BAMBI BMP and activin membrane-bound inhibitor homolog, Homo sapiens

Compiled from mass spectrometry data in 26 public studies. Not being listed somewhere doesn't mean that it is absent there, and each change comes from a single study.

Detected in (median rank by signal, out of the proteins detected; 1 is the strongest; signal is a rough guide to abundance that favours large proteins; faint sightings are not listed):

- urine; rank 640 of 1700 (6 studies, 310 to 1000)
- cerebrospinal fluid; rank 540 of 1100 (4 studies, 350 to 860)
- 451Lu cells; rank 1500 of 4000 (1 study)
- lentoid bodies; rank 4100 of 8700 (1 study)
- Huh7 cells; rank 4800 of 9100 (2 studies, 4600 to 5000)
- ARPE-19 cells; rank 5500 of 8300 (1 study)

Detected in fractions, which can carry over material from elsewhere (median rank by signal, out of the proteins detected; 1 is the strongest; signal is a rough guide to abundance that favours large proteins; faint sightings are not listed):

- SW480 cells, culture medium; rank 780 of 5100 (1 study)

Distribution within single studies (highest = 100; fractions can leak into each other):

- BT-549 cells 100, HCC1569 cells 63, LCC2 cells 59, HCC1187 cells 52, down to HCC70 cells 33
- HCC1419 cells 100, T47D cells 43, MCF7 cells 43, CAL-51 cells 38, down to MDA-MB-157 cells 23

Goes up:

- microsatellite stable colorectal cancer vs healthy colon, in newly synthesized secreted proteins in culture medium of patient-derived colon organoids: 14-fold (n=3)
- 10 mM FAC vs untreated, in human Huh7 hepatoma cells: 2.1-fold (n=4)
- 10 mM FAC with copper vs untreated, in human Huh7 hepatoma cells: 2.1-fold (n=4)
- day 9 of differentiation vs day 0 iPSCs, in human Ff-I01 iPSCs differentiated into hepatocyte-like cells in 2D culture: 1.8-fold (n=3)
- day 11 of differentiation vs day 0 iPSCs, in human Ff-I01 iPSCs differentiated into hepatocyte-like cells in 2D culture: 3.9-fold (n=3)
- day 13 of differentiation vs day 0 iPSCs, in human Ff-I01 iPSCs differentiated into hepatocyte-like cells in 2D culture: 7.5-fold (n=3)
- day 17 of differentiation vs day 0 iPSCs, in human Ff-I01 iPSCs differentiated into hepatocyte-like cells in 2D culture: 4.3-fold (n=2)
- day 21 of differentiation vs day 0 iPSCs, in human Ff-I01 iPSCs differentiated into hepatocyte-like cells in 2D culture: 3-fold (n=3)
- long-term estrogen-deprived (LTED) vs parental, both serum-starved and unstimulated, in human MCF7 breast cancer cells: quantified only in LTED 0 min (n=3)
- long-term estrogen deprivation vs parental regular medium, in human MCF7 breast cancer cells: 5-fold (n=3)
- IFN-γ (48 h) vs no IFN-γ, both with PTP4A1 siRNA, in human NCI-H1944 lung adenocarcinoma cells: 1.3-fold (n=3)

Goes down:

- LPS (24 h) vs untreated, in differentiated polarized monolayers of human ARPE-19 cells: 1.9-fold (n=3)
- hypoxia (1% O2, 1 week) vs normoxia (21% O2), in human HEK293 wild-type cells: 1.8-fold (n=3)

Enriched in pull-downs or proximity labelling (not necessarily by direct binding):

- Kir2.1 Δ314-315 mutant BioID vs transmembrane control BioID, in BirA*-FLAG bait BioID streptavidin pull-downs from human Flp-In T-REx 293 cells: quantified only in Kir2.1 mutant (n=3)
- TurboID-TMEM192 vs cytosolic TurboID-NES, both after starvation and replenishment, in streptavidin pull-downs of biotinylated proteins from human Flp-In T-REx 293 cells expressing TurboID fusions: quantified only in TMEM192 replenished (n=3)